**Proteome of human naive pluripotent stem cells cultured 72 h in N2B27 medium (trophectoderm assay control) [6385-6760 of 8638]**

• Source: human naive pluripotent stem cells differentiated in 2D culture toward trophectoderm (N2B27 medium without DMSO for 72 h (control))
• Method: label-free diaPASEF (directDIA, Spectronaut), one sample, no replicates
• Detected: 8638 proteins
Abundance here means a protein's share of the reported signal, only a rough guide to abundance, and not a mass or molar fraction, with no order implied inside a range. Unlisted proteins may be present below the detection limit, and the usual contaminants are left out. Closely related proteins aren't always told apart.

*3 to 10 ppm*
ABCA1; ABHD4; ABRAXAS1; ACAD10; ACOX3; ADAM15; ADGRL1; AEN; AGPAT3; AKNA; ALDH1L2; ALDH5A1; ALG1; AMIGO3; ANGEL2; ANK1.
ANKRD13A; AP3M2; AP5M1; APEX2; ARHGAP10; ARHGAP21; ARL15; ARNT; ATF3; ATG2A; ATP11A; ATR; ATXN3; BCKDK; BCL2L13; BICRA.
BOLA3; BST1; CAMK1D; CASP7; CAST; CCDC88A; CCDC88C; CCND2; CCNDBP1; CDC25B; CDC26; CDK17; CDK8; CDR2; CEP152; CERS5.
CHD9; CHFR; CHML; CHST4; CILP2; CISD3; CNPY2; CNTLN; COMMD1; COPE; COX5A; CSF2RA; CTBS; CTNNAL1; CUEDC2; CUX1.
CYB5R4; CYFIP2; DCTPP1; DCUN1D3; DDHD1; DENND2A; DENND5A; DES; DLL3; DNAJB2; DPY19L3; DSE; DSTYK; DTNBP1; DUSP11; EAF1.
EFNB1; EFR3B; ENPEP; ENTPD8; EPHA5; EPHB3; ERICH1; ERRFI1; ESRRB; FAM3A; FAM83B; FAM8A1; FBRSL1; FBXL6; FBXO11; FBXO38.
FCHSD1; FHIP1B; FIGNL1; FKRP; FLCN; FMN1; FOXO1; FPGT; FRMD7; FRRS1; FZD7; GALNT3; GAMT; GBA2; GGNBP2; GID4.
GLRX5; GPATCH2; GPC1; GPD1L; GPRC5B; GRAMD4; GSTM4; GXYLT1; H6PD; HABP4; HAUS4; HINT3; HMG20B; HNF4A; HSPA12B; ICOSLG.
IFI35; IFT122; IFT74; ITFG1; ITGA3; ITGA5; KANSL3; KBTBD4; KCTD1; KCTD10; KCTD12; KCTD9; KHNYN; KIAA1671; KIF5A; KIRREL1.
KLF4; KLF5; LETMD1; LIG4; LINGO1; LMBR1; LRP5; LRR1; LRRC14; LRRC8D; LZTR1; MACO1; MAFF; MAN1A1; MAN2C1; MAP3K1.
MAP4K2; MAPK7; MARCHF7; MBD4; MBNL3; MCM8; MCM9; MED31; MICU2; MINPP1; MMAA; MRFAP1; MROH1; MRPL33; MT-ND5; MTHFSD.
MTIF3; MTMR1; MTNAP1; MTRF1; MTSS2; NAAA; NACC2; NATD1; NAXD; NCOA1; NEDD9; NHSL1; NIPSNAP3A; NKAPD1; NMI; NPAT.
NPEPL1; NR2C1; NR6A1; NSUN6; NUDT11; NUS1; OFD1; OSGEPL1; PABIR2; PAK6; PALD1; PAQR3; PARP16; PBX2; PCSK5; PEA15.
PECR; PGS1; PHLDB2; PHYHIP; PI4KB; PIF1; PIGN; PIM1; PLD1; PLP2; PPP1R35; PPP1R3D; PPP2R3C; PPP3CC; PPP6R2; PRDM10.
PRMT6; PRSS12; PRXL2B; PTEN; PTER; PTOV1; PTPN13; PTPRK; RAB19; RAB27A; RAB28; RAB29; RAB3A; RAB6B; RAB6C; RABL2B.
RALGAPA2; RAVER2; RBFA; RFLNA; RHBDF2; RILPL1; RNF121; RNF141; RNF168; RNF169; RNF185; RNF26; RNF4; ROR2; RPP21; RPS6KC1.
RPUSD4; RSPRY1; RTL8A; RUFY2; S100PBP; SCAP; SDC1; SDR39U1; SENP1; SERINC1; SERINC3; SERPINE2; SERPINI1; SFXN2; SGMS1; SGSH.
SH3KBP1; SIRT3; SLC25A26; SLC25A30; SLC25A33; SLC25A46; SLC30A9; SLC39A11; SLC66A2; SMDT1; SNAPC1; SNAPC3; SP2; SPATA33; SRF; ST14.
STAT5B; STK17A; STK17B; SUMF1; TAB2; TACC1; TAF11; TAF4B; TANC1; TATDN2; TATDN3; TBC1D2B; TBC1D9; TCEAL8; TCF25; TCF7L2.
TCIRG1; TDG; TECPR2; TEDC1; TENT2; TERF2IP; TEX2; TFDP1; TGFBRAP1; THAP9; TMC7; TMEM129; TMEM161B; TMEM181; TMEM185B; TMEM208.
TMEM242; TMEM259; TMEM30B; TMEM35B; TMEM94; TNFRSF8; TNIP1; TOM1; TPRG1L; TRAF5; TRMT61B; TSC22D1; TSC22D2; TSEN2; TTPAL; UBAP1.
UBE2B; UBQLN2; UNK; UQCRH; USP37; UST; VANGL2; VHL; VPS13D; VPS37A; VPS37B; WDR81; WRAP73; YJU2B; ZBTB21; ZBTB43.
ZC3H3; ZCCHC14; ZDHHC6; ZFP30; ZFP91; ZFYVE1; ZNF131; ZNF195; ZNF346; ZNF350; ZNF414; ZNF432; ZNF496; ZNF525; ZNF578; ZNF595.
ZNF644; ZNF669; ZNF791; ZNF827; ZNF845; ZNF888; ZNRD2; ZSCAN21.